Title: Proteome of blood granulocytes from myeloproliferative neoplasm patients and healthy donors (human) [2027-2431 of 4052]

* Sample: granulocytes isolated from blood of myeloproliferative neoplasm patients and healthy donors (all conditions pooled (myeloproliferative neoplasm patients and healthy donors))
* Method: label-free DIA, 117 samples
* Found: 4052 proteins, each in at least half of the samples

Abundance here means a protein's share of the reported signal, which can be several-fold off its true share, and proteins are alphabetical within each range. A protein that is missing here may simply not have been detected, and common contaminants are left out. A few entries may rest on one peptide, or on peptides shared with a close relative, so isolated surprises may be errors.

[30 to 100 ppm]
Gene,Protein
A2M,Alpha-2-macroglobulin
AACS,Acetoacetyl-CoA synthetase
ABCF1,ATP-binding cassette sub-family F member 1
ABHD16A,Phosphatidylserine lipase ABHD16A
ABHD5,1-acylglycerol-3-phosphate O-acyltransferase ABHD5
ACAD8,"Isobutyryl-CoA dehydrogenase, mitochondrial"
ACADS,"Short-chain specific acyl-CoA dehydrogenase, mitochondrial"
ACADSB,"Short/branched chain specific acyl-CoA dehydrogenase, mitochondrial"
ACBD3,Golgi resident protein GCP60
ACKR1,Atypical chemokine receptor 1
ACOT13,Acyl-coenzyme A thioesterase 13
ACSL3,Fatty acid CoA ligase Acsl3
ACSS1,"Acetyl-coenzyme A synthetase 2-like, mitochondrial"
ACSS3,"Acyl-CoA synthetase short-chain family member 3, mitochondrial"
ACTR10,Actin-related protein 10
AGAP2,"Arf-GAP with GTPase, ANK repeat and PH domain-containing protein 2"
AGPAT2,1-acyl-sn-glycerol-3-phosphate acyltransferase beta
AIMP1,Aminoacyl tRNA synthase complex-interacting multifunctional protein 1
AK1,Adenylate kinase isoenzyme 1
AKR1B1,Aldo-keto reductase family 1 member B1
ALDH1B1,"Aldehyde dehydrogenase X, mitochondrial"
ALG2,"Alpha-1,3/1,6-mannosyltransferase ALG2"
ALOX12,Polyunsaturated fatty acid lipoxygenase ALOX12
AMBP,Protein AMBP
ANKRD44,Serine/threonine-protein phosphatase 6 regulatory ankyrin repeat subunit B
ANO6,Anoctamin-6
AP1S1,AP-1 complex subunit sigma-1A
AP2S1,AP-2 complex subunit sigma
AP3S1,AP-3 complex subunit sigma-1
AP5Z1,AP-5 complex subunit zeta-1
APOOL,MICOS complex subunit MIC27
ARHGAP27,Rho GTPase-activating protein 27
ARPC5L,Actin-related protein 2/3 complex subunit 5-like protein
ARPP19,cAMP-regulated phosphoprotein 19
ARRDC1,Arrestin domain-containing protein 1
ASRGL1,Isoaspartyl peptidase/L-asparaginase
ATE1,Arginyl-tRNA--protein transferase 1
ATG4B,Cysteine protease ATG4B
ATP11A,Phospholipid-transporting ATPase IH
ATP13A1,Endoplasmic reticulum transmembrane helix translocase
AVL9,Late secretory pathway protein AVL9 homolog
BAG6,Large proline-rich protein BAG6
BLMH,Bleomycin hydrolase
BMX,Cytoplasmic tyrosine-protein kinase BMX
BRCC3,Lys-63-specific deubiquitinase BRCC36
C2CD2L,Phospholipid transfer protein C2CD2L
CASP3,Caspase-3
CCDC93,Coiled-coil domain-containing protein 93
CD2AP,CD2-associated protein
CD74,HLA class II histocompatibility antigen gamma chain
CD84,SLAM family member 5
CDK5,Cyclin-dependent kinase 5
CEBPE,CCAAT/enhancer-binding protein epsilon
CHMP1B,Charged multivesicular body protein 1b
CKLF,Chemokine-like factor
CLINT1,Clathrin interactor 1
CLIP1,CAP-Gly domain-containing linker protein 1
CNOT1,CCR4-NOT transcription complex subunit 1
CNOT7,CCR4-NOT transcription complex subunit 7
CNOT9,CCR4-NOT transcription complex subunit 9
COMMD5,COMM domain-containing protein 5
COMMD7,COMM domain-containing protein 7
COMMD9,COMM domain-containing protein 9
COPS6,COP9 signalosome complex subunit 6
COPS8,COP9 signalosome complex subunit 8
CORO2A,Coronin-2A
CPOX,"Oxygen-dependent coproporphyrinogen-III oxidase, mitochondrial"
CREG1,Protein CREG1
CRKL,Crk-like protein
CST7,Cystatin-F
CTBP1,C-terminal-binding protein 1
CTNNBL1,Beta-catenin-like protein 1
CTSB,Cathepsin B
CTSH,Pro-cathepsin H
CUL1,Cullin-1
CUL4B,Cullin-4B
CYFIP1,Cytoplasmic FMR1-interacting protein 1
CYRIA,CYFIP-related Rac1 interactor A
DCAF7,DDB1- and CUL4-associated factor 7
DCK,Deoxycytidine kinase
DCTN5,Dynactin subunit 5
DDX17,Probable ATP-dependent RNA helicase DDX17
DDX39A,ATP-dependent RNA helicase DDX39A
DDX3Y,ATP-dependent RNA helicase DDX3Y
DENND1C,DENN domain-containing protein 1C
DENND3,DENN domain-containing protein 3
DENR,Density-regulated protein
DHRS4,Dehydrogenase/reductase SDR family member 4
DIABLO,Diablo IAP-binding mitochondrial protein
DIP2B,Disco-interacting protein 2 homolog B
DMAC2L,"ATP synthase subunit s, mitochondrial"
DMTN,Dematin
DNAJB1,DnaJ homolog subfamily B member 1
DNAJC3,DnaJ homolog subfamily C member 3
DOP1B,Protein DOP1B
DPP8,Dipeptidyl peptidase 8
DUT,"Deoxyuridine 5'-triphosphate nucleotidohydrolase, mitochondrial"
DYRK1A,Dual specificity tyrosine-phosphorylation-regulated kinase 1A
EDC4,Enhancer of mRNA-decapping protein 4
EFL1,Elongation factor-like GTPase 1
EIF2S3,Eukaryotic translation initiation factor 2 subunit 3
EIF5,Eukaryotic translation initiation factor 5
ELOVL5,Very long chain fatty acid elongase 5
EMC7,Endoplasmic reticulum membrane protein complex subunit 7
ENO2,Gamma-enolase
ERGIC2,Endoplasmic reticulum-Golgi intermediate compartment protein 2
ERI3,ERI1 exoribonuclease 3
ERLIN1,Erlin-1
EXOC3,Exocyst complex component 3
EXOC4,Exocyst complex component 4
EXOC6,Exocyst complex component 6
EXOC7,Exocyst complex component 7
F2,Prothrombin
FAM107B,Protein FAM107B
FAM114A2,Protein FAM114A2
FAM162A,Protein FAM162A
FAM91A1,Protein FAM91A1
FAM98B,Protein FAM98B
FASN,Fatty acid synthase
FBL,rRNA 2'-O-methyltransferase fibrillarin
FHIP1B,FHF complex subunit HOOK-interacting protein 1B
FHIP2A,FHF complex subunit HOOK interacting protein 2A
FHL3,Four and a half LIM domains protein 3
FKBP4,Peptidyl-prolyl cis-trans isomerase FKBP4
FKBP8,Peptidyl-prolyl cis-trans isomerase FKBP8
FN1,Fibronectin
FNTB,Protein farnesyltransferase subunit beta
FYB1,FYN-binding protein 1
GALC,Galactocerebrosidase
GALM,Galactose mutarotase
GALNT1,Polypeptide N-acetylgalactosaminyltransferase 1
GBP5,Guanylate-binding protein 5
GCN1,Stalled ribosome sensor GCN1
GFPT1,Glutamine--fructose-6-phosphate aminotransferase [isomerizing] 1
GK,Glycerol kinase
GLMN,Glomulin
GLUL,Glutamine synthetase
GM2A,Ganglioside GM2 activator
GMPS,GMP synthase [glutamine-hydrolyzing]
GNAZ,Guanine nucleotide-binding protein G(z) subunit alpha
GNPAT,Dihydroxyacetone phosphate acyltransferase
GOLPH3,Golgi phosphoprotein 3
GPAA1,GPI-anchor transamidase component GPAA1
GPLD1,Phosphatidylinositol-glycan-specific phospholipase D
GRPEL1,"GrpE protein homolog 1, mitochondrial"
GSK3A,Glycogen synthase kinase-3 alpha
GSTM2,Glutathione S-transferase Mu 2
GZMK,Granzyme K
HAT1,Histone acetyltransferase type B catalytic subunit
HBG2,Hemoglobin subunit gamma-2
HDAC1,Histone deacetylase 1
HIBADH,"3-hydroxyisobutyrate dehydrogenase, mitochondrial"
HINT3,Adenosine 5'-monophosphoramidase HINT3
HIP1,Huntingtin-interacting protein 1
HLA-E,"HLA class I histocompatibility antigen, alpha chain E"
HMGA1,High mobility group protein HMG-I/HMG-Y
HPCAL1,Hippocalcin-like protein 1
HPF1,Histone PARylation factor 1
HS1BP3,HCLS1-binding protein 3
HTRA2,"Serine protease HTRA2, mitochondrial"
HUWE1,E3 ubiquitin-protein ligase HUWE1
HYI,Putative hydroxypyruvate isomerase
IARS2,"Isoleucine--tRNA ligase, mitochondrial"
ICAM2,Intercellular adhesion molecule 2
IDE,Insulin-degrading enzyme
IDI1,Isopentenyl-diphosphate Delta-isomerase 1
IDUA,Alpha-L-iduronidase
IFIT1,Antiviral innate immune response effector IFIT1
IGBP1,Immunoglobulin-binding protein 1
IGKV3-20,Immunoglobulin kappa variable 3-20
IGLL5,Immunoglobulin lambda-like polypeptide 5
INPP4A,Inositol polyphosphate-4-phosphatase type I A
INTS9,Integrator complex subunit 9
IRAG2,"Inositol 1,4,5-triphosphate receptor associated 2"
IRAK4,Interleukin-1 receptor-associated kinase 4
ISG20,Interferon-stimulated gene 20 kDa protein
ITGA2,Integrin alpha-2
ITGA6,Integrin alpha-6
ITIH2,Inter-alpha-trypsin inhibitor heavy chain H2
ITIH3,Inter-alpha-trypsin inhibitor heavy chain H3
JAK1,Tyrosine-protein kinase JAK1
KIF13B,Kinesin-like protein KIF13B
KIF2A,Kinesin-like protein KIF2A
KPNA1,Importin subunit alpha-5
KPNA3,Importin subunit alpha-4
KRAS,GTPase KRas
KRTCAP2,Dolichyl-diphosphooligosaccharide--protein glycosyltransferase subunit KCP2
LAIR1,Leukocyte-associated immunoglobulin-like receptor 1
LBP,Lipopolysaccharide-binding protein
LCK,Tyrosine-protein kinase Lck
LGALS3BP,Galectin-3-binding protein
LIG3,DNA ligase 3
LILRA2,Leukocyte immunoglobulin-like receptor subfamily A member 2
LRRC59,Leucine-rich repeat-containing protein 59
LSM3,U6 snRNA-associated Sm-like protein LSm3
LSM5,U6 snRNA-associated Sm-like protein LSm5
LUC7L2,Putative RNA-binding protein Luc7-like 2
LYPLA2,Acyl-protein thioesterase 2
MAN2C1,Alpha-mannosidase 2C1
MANF,Mesencephalic astrocyte-derived neurotrophic factor
MARCKSL1,MARCKS-related protein
MARK2,Serine/threonine-protein kinase MARK2
MAST3,Microtubule-associated serine/threonine-protein kinase 3
MCM5,DNA replication licensing factor MCM5
MCTP2,Multiple C2 and transmembrane domain-containing protein 2
MDP1,Magnesium-dependent phosphatase 1
MESD,LRP chaperone MESD
MGLL,Monoglyceride lipase
MMAB,Corrinoid adenosyltransferase MMAB
MPC2,Mitochondrial pyruvate carrier 2
MPG,DNA-3-methyladenine glycosylase
MRI1,Methylthioribose-1-phosphate isomerase
MTA2,Metastasis-associated protein MTA2
MTDH,Protein LYRIC
MVD,Diphosphomevalonate decarboxylase
MYCBP2,E3 ubiquitin-protein ligase MYCBP2
MYD88,Myeloid differentiation primary response protein MyD88
MYH14,Myosin-14
NAT1,Arylamine N-acetyltransferase 1
NCF1,Neutrophil cytosol factor 1
NEDD8,Ubiquitin-like protein NEDD8
NFAM1,NFAT activation molecule 1
NFE2,Transcription factor NF-E2 45 kDa subunit
NFKBIB,NF-kappa-B inhibitor beta
NIPSNAP3A,Protein NipSnap homolog 3A
NIT1,Deaminated glutathione amidase
NMT1,Glycylpeptide N-tetradecanoyltransferase 1
NPL,N-acetylneuraminate lyase
NPLOC4,Nuclear protein localization protein 4 homolog
NRDC,Nardilysin
NSDHL,"Sterol-4-alpha-carboxylate 3-dehydrogenase, decarboxylating"
NUBP2,Cytosolic Fe-S cluster assembly factor NUBP2
NUDT1,Oxidized purine nucleoside triphosphate hydrolase
NUDT18,8-oxo-dGDP phosphatase NUDT18
NUP133,Nuclear pore complex protein Nup133
NUP50,Nuclear pore complex protein Nup50
NUP54,Nucleoporin p54
NUP58,Nucleoporin p58/p45
NUP62,Nuclear pore glycoprotein p62
NXF1,Nuclear RNA export factor 1
OGFR,Opioid growth factor receptor
OGT,UDP-N-acetylglucosamine--peptide N-acetylglucosaminyltransferase 110 kDa subunit
OPA1,"Dynamin-like GTPase OPA1, mitochondrial"
ORC5,Origin recognition complex subunit 5
OSBPL11,Oxysterol-binding protein-related protein 11
OSGEP,tRNA N6-adenosine threonylcarbamoyltransferase
OVCA2,Esterase OVCA2
P2RX1,P2X purinoceptor 1
PAAF1,Proteasomal ATPase-associated factor 1
PABPC1,Polyadenylate-binding protein 1
PAIP1,Polyadenylate-binding protein-interacting protein 1
PAPSS1,Bifunctional 3'-phosphoadenosine 5'-phosphosulfate synthase 1
PARP9,Protein mono-ADP-ribosyltransferase PARP9
PAXX,Protein PAXX
PCID2,PCI domain-containing protein 2
PCYT1A,Choline-phosphate cytidylyltransferase A
PDLIM7,PDZ and LIM domain protein 7
PDXP,Chronophin
PFKP,"ATP-dependent 6-phosphofructokinase, platelet type"
PGRMC1,Membrane-associated progesterone receptor component 1
PHPT1,14 kDa phosphohistidine phosphatase
PHYKPL,5-phosphohydroxy-L-lysine phospho-lyase
PIGK,GPI-anchor transamidase
PIGT,GPI-anchor transamidase component PIGT
PIGU,GPI-anchor transamidase component PIGU
PIK3CD,"Phosphatidylinositol 4,5-bisphosphate 3-kinase catalytic subunit delta isoform"
PIK3R4,Phosphoinositide 3-kinase regulatory subunit 4
PITPNB,Phosphatidylinositol transfer protein beta isoform
PLCL2,Inactive phospholipase C-like protein 2
POFUT1,GDP-fucose protein O-fucosyltransferase 1
POLDIP2,Polymerase delta-interacting protein 2
POLR2B,DNA-directed RNA polymerase II subunit RPB2
POLR2C,DNA-directed RNA polymerase II subunit RPB3
PPID,Peptidyl-prolyl cis-trans isomerase D
PPIG,Peptidyl-prolyl cis-trans isomerase G
PPIL3,Peptidyl-prolyl cis-trans isomerase-like 3
PPME1,Protein phosphatase methylesterase 1
PPP1CC,Serine/threonine-protein phosphatase PP1-gamma catalytic subunit
PPP1R12A,Protein phosphatase 1 regulatory subunit 12A
PPP2R5D,Serine/threonine-protein phosphatase 2A 56 kDa regulatory subunit delta isoform
PPP4R1,Serine/threonine-protein phosphatase 4 regulatory subunit 1
PREB,Guanine nucleotide-exchange factor SEC12
PRKD2,Serine/threonine-protein kinase D2
PRMT5,Protein arginine N-methyltransferase 5
PRPF4,U4/U6 small nuclear ribonucleoprotein Prp4
PSAP,Prosaposin
PSEN1,Presenilin-1
PSME3,Proteasome activator complex subunit 3
PTGR1,Prostaglandin reductase 1
RAB27B,Ras-related protein Rab-27B
RAD23A,UV excision repair protein RAD23 homolog A
RAD50,DNA repair protein RAD50
RALGAPB,Ral GTPase-activating protein subunit beta
RANBP3,Ran-binding protein 3
RAP1GDS1,Rap1 GTPase-GDP dissociation stimulator 1
RASA1,Ras GTPase-activating protein 1
RAVER1,Ribonucleoprotein PTB-binding 1
RBM12,RNA-binding protein 12
RBM14,RNA-binding protein 14
RBM25,RNA-binding protein 25
RBMX,"RNA-binding motif protein, X chromosome"
RBX1,E3 ubiquitin-protein ligase RBX1
RFLNB,Refilin-B
RGS18,Regulator of G-protein signaling 18
RIC8A,Chaperone Ric-8A
RIPK1,Receptor-interacting serine/threonine-protein kinase 1
RMC1,Regulator of MON1-CCZ1 complex
RNF123,E3 ubiquitin-protein ligase RNF123
RNF31,E3 ubiquitin-protein ligase RNF31
RPA2,Replication protein A 32 kDa subunit
RPLP2,Large ribosomal subunit protein P2
SAAL1,Protein SAAL1
SAE1,SUMO-activating enzyme subunit 1
SAR1B,Small COPII coat GTPase SAR1B
SDF2L1,Stromal cell-derived factor 2-like protein 1
SDHA,"Succinate dehydrogenase [ubiquinone] flavoprotein subunit, mitochondrial"
SDHC,"Succinate dehydrogenase cytochrome b560 subunit, mitochondrial"
SEC61A1,Protein transport protein Sec61 subunit alpha isoform 1
SELENBP1,Methanethiol oxidase
SEMA4A,Semaphorin-4A
SETD3,Actin-histidine N-methyltransferase
SF3A2,Splicing factor 3A subunit 2
SGTA,Small glutamine-rich tetratricopeptide repeat-containing protein alpha
SH3GLB1,Endophilin-B1
SHMT2,"Serine hydroxymethyltransferase, mitochondrial"
SIRPB1,
SIRT5,"NAD-dependent protein deacylase sirtuin-5, mitochondrial"
SLC15A3,Solute carrier family 15 member 3
SLC17A5,Sialin
SLC22A18,
SLC25A13,"Electrogenic aspartate/glutamate antiporter SLC25A13, mitochondrial"
SLC27A3,Long-chain fatty acid transport protein 3
SLC37A4,Glucose-6-phosphate exchanger SLC37A4
SMARCD2,SWI/SNF-related matrix-associated actin-dependent regulator of chromatin subfamily D member 2
SNX17,Sorting nexin-17
SPCS1,Signal peptidase complex subunit 1
SPNS1,Protein spinster homolog 1
SPRYD4,SPRY domain-containing protein 4
SREBF2,Sterol regulatory element-binding protein 2
SRM,Spermidine synthase
SRP68,Signal recognition particle subunit SRP68
SSH3,Protein phosphatase Slingshot homolog 3
SSU72,RNA polymerase II subunit A C-terminal domain phosphatase SSU72
STAT2,Signal transducer and activator of transcription 2
STAT6,Signal transducer and activator of transcription 6
STK17B,Serine/threonine-protein kinase 17B
STK3,Serine/threonine-protein kinase 3
STK39,STE20/SPS1-related proline-alanine-rich protein kinase
STRAP,Serine-threonine kinase receptor-associated protein
STRIP1,Striatin-interacting protein 1
STX11,Syntaxin-11
STX8,Syntaxin-8
SUCLA2,"Succinate--CoA ligase [ADP-forming] subunit beta, mitochondrial"
SURF1,Surfeit locus protein 1
SYNE2,Nesprin-2
TBC1D13,TBC1 domain family member 13
TBC1D24,TBC1 domain family member 24
TBC1D5,TBC1 domain family member 5
TBCC,Tubulin-specific chaperone C
TECPR2,Tectonin beta-propeller repeat-containing protein 2
TGFB1,Transforming growth factor beta-1 proprotein
TGFBRAP1,Transforming growth factor-beta receptor-associated protein 1
THEM6,Protein THEM6
TIMM13,Mitochondrial import inner membrane translocase subunit Tim13
TIMM44,Mitochondrial import inner membrane translocase subunit TIM44
TIPRL,TIP41-like protein
TMA7,Translation machinery-associated protein 7
TMED1,Transmembrane emp24 domain-containing protein 1
TMED2,Transmembrane emp24 domain-containing protein 2
TMED4,Transmembrane emp24 domain-containing protein 4
TMEM109,Voltage-gated monoatomic cation channel TMEM109
TMEM50B,Transmembrane protein 50B
TMX3,Protein disulfide-isomerase TMX3
TNPO3,Transportin-3
TOR1B,Torsin-1B
TP53RK,EKC/KEOPS complex subunit TP53RK
TPMT,Thiopurine S-methyltransferase
TPST2,Protein-tyrosine sulfotransferase 2
TRABD,TraB domain-containing protein
TRAPPC13,Trafficking protein particle complex subunit 13
TRAPPC6B,Trafficking protein particle complex subunit 6B
TRIOBP,TRIO and F-actin-binding protein
TRIP12,E3 ubiquitin-protein ligase TRIP12
TXNL4A,Thioredoxin-like protein 4A
UBE2Z,Ubiquitin-conjugating enzyme E2 Z
UBE4A,Ubiquitin conjugation factor E4 A
UCHL3,Ubiquitin carboxyl-terminal hydrolase isozyme L3
UQCR10,Cytochrome b-c1 complex subunit 9
USP4,Ubiquitin carboxyl-terminal hydrolase 4
USP47,Ubiquitin carboxyl-terminal hydrolase 47
VAC14,Protein VAC14 homolog
VAMP3,Vesicle-associated membrane protein 3
VAV3,Guanine nucleotide exchange factor VAV3
VPS41,Vacuolar protein sorting-associated protein 41 homolog
VSIR,V-type immunoglobulin domain-containing suppressor of T-cell activation
VTN,Vitronectin
WASHC4,WASH complex subunit 4
WDFY1,WD repeat and FYVE domain-containing protein 1
WDR37,WD repeat-containing protein 37
WDR61,
WDR82,WD repeat-containing protein 82
WDR91,WD repeat-containing protein 91
XPO6,Exportin-6
ZADH2,
ZFYVE1,Zinc finger FYVE domain-containing protein 1